## Escherichia coli HTH-type transcriptional repressor GlaR (glaR)

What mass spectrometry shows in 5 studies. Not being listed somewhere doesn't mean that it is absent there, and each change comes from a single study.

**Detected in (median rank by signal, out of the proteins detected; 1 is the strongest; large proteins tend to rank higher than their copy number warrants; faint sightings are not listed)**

- cultured cells — rank 1400 of 2500 (3 studies, 1200 to 1700)
- biofilm — rank 1500 of 2400 (1 study)

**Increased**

- sdsR deletion vs wild type — Escherichia coli K-12 MG1655 cells grown in Gutnick minimal medium and nitrogen-starved for 24 h — 1.3× (n=3)

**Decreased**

- hfq deletion vs wild type — Escherichia coli K-12 MG1655 cells grown in Gutnick minimal medium and nitrogen-starved for 24 h — 2.1× (n=3)

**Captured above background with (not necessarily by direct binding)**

- Resc4 pull-down vs column without bait — soluble lysate of Escherichia coli on Ni-NTA columns — quantified only in Resc4 bait (n=2)